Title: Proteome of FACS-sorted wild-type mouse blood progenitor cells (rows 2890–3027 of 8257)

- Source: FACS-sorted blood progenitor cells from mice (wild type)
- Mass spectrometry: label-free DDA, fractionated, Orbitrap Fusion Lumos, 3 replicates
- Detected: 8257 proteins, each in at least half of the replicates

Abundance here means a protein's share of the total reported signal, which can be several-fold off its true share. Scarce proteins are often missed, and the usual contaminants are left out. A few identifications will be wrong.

- Ubiquitin-like modifier-activating enzyme 5 (Uba5) [39 ppm]
- Erlin-1 (Erlin1) [39 ppm]
- GRIP1-associated protein 1 (Gripap1) [39 ppm]
- Tubulin-specific chaperone E (Tbce) [39 ppm]
- Synaptosomal-associated protein 29 (Snap29) [39 ppm]
- Translocon-associated protein subunit gamma (Ssr3) [39 ppm]
- Lysine-rich nucleolar protein 1 (Knop1) [39 ppm]
- Ribosomal oxygenase 1 (Riox1) [39 ppm]
- tRNA-splicing endonuclease subunit Sen34 (Tsen34) [39 ppm]
- CAAX prenyl protease 1 homolog (Zmpste24) [39 ppm]
- Chromosome transmission fidelity protein 18 homolog (Chtf18) [39 ppm]
- Pre-mRNA-splicing factor SLU7 (Slu7) [39 ppm]
- Armadillo repeat-containing protein 6 (Armc6) [39 ppm]
- 5'-deoxynucleotidase HDDC2 (Hddc2) [39 ppm]
- Serine/threonine-protein kinase RIO1 (Riok1) [39 ppm]
- Zinc finger protein 106 (Zfp106) [39 ppm]
- 5'-nucleotidase domain-containing protein 1 (Nt5dc1) [39 ppm]
- RNA 2'-O-methyltransferase FBLL1 (Fbll1) [39 ppm]
- UBX domain-containing protein 4 (Ubxn4) [39 ppm]
- Prenylcysteine oxidase 1-like (Pcyox1l) [39 ppm]
- Sorting nexin-12 (Snx12) [39 ppm]
- Gamma-glutamyl hydrolase (Ggh) [39 ppm]
- Glucosamine-6-phosphate deaminase 1 (Gnpda1) [39 ppm]
- eEF1A lysine and N-terminal methyltransferase (Mettl13) [39 ppm]
- Large ribosomal subunit protein uL10m (Mrpl10) [39 ppm]
- Exocyst complex component 5 (Exoc5) [39 ppm]
- Protein transport protein Sec61 subunit beta (Sec61b) [39 ppm]
- U6 snRNA-associated Sm-like protein LSm7 (Lsm7) [39 ppm]
- General transcription factor IIIC, polypeptide 3 (Gtf3c3) [39 ppm]
- E3 ubiquitin-protein ligase Itchy (Itch) [39 ppm]
- Transcriptional regulator ERG (Erg) [39 ppm]
- Signal transducer and activator of transcription 5B (Stat5b) [39 ppm]
- Complement component receptor 1-like protein (Cr1l) [39 ppm]
- Integrator complex subunit 10 (Ints10) [39 ppm]
- Glutaredoxin-related protein 5, mitochondrial (Glrx5) [39 ppm]
- Mitogen-activated protein kinase 8 (Mapk8) [39 ppm]
- N-alpha-acetyltransferase 35, NatC auxiliary subunit (Naa35) [39 ppm]
- DNA-directed RNA polymerases I and III subunit RPAC2 (Polr1d) [39 ppm]
- Fatty acid CoA ligase Acsl3 (Acsl3) [39 ppm]
- 3-mercaptopyruvate sulfurtransferase (Mpst) [39 ppm]
- Interferon-induced, double-stranded RNA-activated protein kinase (Eif2ak2) [39 ppm]
- UDP-glucose 6-dehydrogenase (Ugdh) [39 ppm]
- Zinc finger MYM-type protein 3 (Zmym3) [39 ppm]
- Zinc finger CCCH type containing 7B (Zc3h7b) [39 ppm]
- Sucrase-isomaltase, intestinal (Mgam) [39 ppm]
- 1,4-alpha-glucan-branching enzyme (Gbe1) [39 ppm]
- SUZ RNA-binding domain-containing (Szrd1) [39 ppm]
- DNA-directed RNA polymerase I subunit RPA49 (Polr1e) [39 ppm]
- Protein NEDD1 (Nedd1) [38 ppm]
- Protein pelota homolog (Pelo) [38 ppm]
- Anaphase-promoting complex subunit CDC26 (Cdc26) [38 ppm]
- Spartin (Spart) [38 ppm]
- Eukaryotic translation initiation factor 2D (Eif2d) [38 ppm]
- Ubiquitin-like modifier-activating enzyme 7 (Uba7) [38 ppm]
- Dual specificity protein kinase TTK (Ttk) [38 ppm]
- Interferon regulatory factor 8 (Irf8) [38 ppm]
- ADP-ribosylation factor 6 (Arf6) [38 ppm]
- 6-phosphofructo-2-kinase/fructose-2, 6-biphosphatase 3 splice variant 4 (Pfkfb3) [38 ppm]
- tRNA (guanine-N(7)-)-methyltransferase non-catalytic subunit WDR4 (Wdr4) [38 ppm]
- Cyclin-H (Ccnh) [38 ppm]
- Formin-binding protein 4 (Fnbp4) [38 ppm]
- Mitochondrial import receptor subunit TOM20 homolog (Tomm20) [38 ppm]
- CCR4-NOT transcription complex subunit 2 (Cnot2) [38 ppm]
- Trafficking protein particle complex subunit 12 (Trappc12) [38 ppm]
- Histone lysine acetyltransferase CREBBP (Crebbp) [38 ppm]
- tRNA (guanosine(18)-2'-O)-methyltransferase TARBP1 (Tarbp1) [38 ppm]
- Isochorismatase domain-containing protein 2A (Isoc2a) [38 ppm]
- Serine/threonine-protein kinase tousled-like 2 (Tlk2) [38 ppm]
- Cytosolic Fe-S cluster assembly factor NUBP1 (Nubp1) [38 ppm]
- BRISC and BRCA1-A complex member 1 (Babam1) [38 ppm]
- Creatine kinase B-type (Ckb) [38 ppm]
- Large ribosomal subunit protein mL41 (Mrpl41) [38 ppm]
- Oxysterol-binding protein-related protein 9 (Osbpl9) [38 ppm]
- Sterol-4-alpha-carboxylate 3-dehydrogenase, decarboxylating (Nsdhl) [38 ppm]
- DNA fragmentation factor subunit alpha (Dffa) [38 ppm]
- Gamma-aminobutyric acid receptor-associated protein-like 1 (Gabarapl1) [38 ppm]
- Centromere-associated protein E (Cenpe) [38 ppm]
- RING finger protein unkempt homolog (Unk) [38 ppm]
- Centrosomal protein of 170 kDa (Cep170) [38 ppm]
- PAX3- and PAX7-binding protein 1 (Paxbp1) [38 ppm]
- 5'-AMP-activated protein kinase subunit beta-1 (Prkab1) [38 ppm]
- DNA-dependent protein kinase catalytic subunit (Prkdc) [38 ppm]
- Lon protease homolog 2, peroxisomal (Lonp2) [38 ppm]
- tRNA (adenine(58)-N(1))-methyltransferase catalytic subunit TRMT61A (Trmt61a) [38 ppm]
- MOB-like protein phocein (Mob4) [38 ppm]
- Telomeric repeat-binding factor (Terf2) [38 ppm]
- Queuine tRNA-ribosyltransferase accessory subunit 2 (Qtrt2) [38 ppm]
- Protein S100-A13 (S100a13) [38 ppm]
- Cyclin-dependent kinase 12 (Cdk12) [37 ppm]
- RNA-binding protein 34 (Rbm34) [37 ppm]
- Large ribosomal subunit protein uL4m (Mrpl4) [37 ppm]
- COP9 signalosome complex subunit 7b (Cops7b) [37 ppm]
- Peptidyl-prolyl cis-trans isomerase G (Ppig) [37 ppm]
- Ras-related protein Rab-8B (Rab8b) [37 ppm]
- Mitochondrial Rho GTPase 1 (Rhot1) [37 ppm]
- Synapse-associated protein 1 (Syap1) [37 ppm]
- Microprocessor complex subunit DGCR8 (Dgcr8) [37 ppm]
- [Pyruvate dehydrogenase (acetyl-transferring)] kinase isozyme 3, mitochondrial (Pdk3) [37 ppm]
- Outer kinetochore KNL1 complex subunit ZWINT (Zwint) [37 ppm]
- Protein FAM76B (Fam76b) [37 ppm]
- Protein HIRA (Hira) [37 ppm]
- Zinc finger protein 148 (Znf148) [37 ppm]
- Transcription factor E2F4 (E2f4) [37 ppm]
- Zinc finger CCCH type containing 13 (Zc3h13) [37 ppm]
- Large neutral amino acids transporter small subunit 1 (Slc7a5) [37 ppm]
- Acyl-coenzyme A thioesterase 1 (Acot1) [37 ppm]
- Vacuolar protein sorting-associated protein 33B (Vps33b) [37 ppm]
- Ubiquitin carboxyl-terminal hydrolase 25 (Usp25) [37 ppm]
- Large ribosomal subunit protein mL44 (Mrpl44) [37 ppm]
- Ubiquitin carboxyl-terminal hydrolase 36 (Usp36) [37 ppm]
- Malonyl-CoA-acyl carrier protein transacylase, mitochondrial (Mcat) [37 ppm]
- GDP-fucose protein O-fucosyltransferase 1 (Pofut1) [37 ppm]
- Thioredoxin, mitochondrial (Txn2) [37 ppm]
- Integrator complex subunit 14 (Ints14) [37 ppm]
- Damage-control phosphatase ARMT1 (Armt1) [37 ppm]
- DNA/RNA-binding protein KIN17 (Kin) [37 ppm]
- DISP complex protein LRCH3 (Lrch3) [37 ppm]
- HAUS augmin-like complex subunit 5 (Haus5) [37 ppm]
- Glutathione S-transferase LANCL1 (Lancl1) [37 ppm]
- Mitochondrial Rho GTPase 2 (Rhot2) [37 ppm]
- Succinate dehydrogenase cytochrome b560 subunit, mitochondrial (Sdhc) [37 ppm]
- Vacuolar protein sorting-associated protein VTA1 homolog (Vta1) [37 ppm]
- Retinol dehydrogenase 11 (Rdh11) [37 ppm]
- Nucleotide exchange factor SIL1 (Sil1) [37 ppm]
- tRNA methyltransferase 10 homolog C (Trmt10c) [37 ppm]
- Mitochondrial antiviral-signaling protein (Mavs) [37 ppm]
- Large ribosomal subunit protein mL40 (Mrpl40) [37 ppm]
- Ceramide transfer protein (Cert1) [37 ppm]
- Cytochrome b-245 chaperone 1 (Cybc1) [36 ppm]
- Protein MAK16 homolog (Mak16) [36 ppm]
- Tudor-interacting repair regulator protein (Nudt16l1) [36 ppm]
- Protein N-terminal asparagine amidohydrolase (Ntan1) [36 ppm]
- Phosphofurin acidic cluster sorting protein 1 (Pacs1) [36 ppm]
- Cleavage and polyadenylation specificity factor subunit 4 (Cpsf4) [36 ppm]
- Tyrosine-protein kinase JAK1 (Jak1) [36 ppm]
- Spermatogenesis-defective protein 39 homolog (Vipas39) [36 ppm]
- Probable RNA-binding protein EIF1AD (Eif1ad) [36 ppm]
- Mitochondrial disaggregase (Clpb) [36 ppm]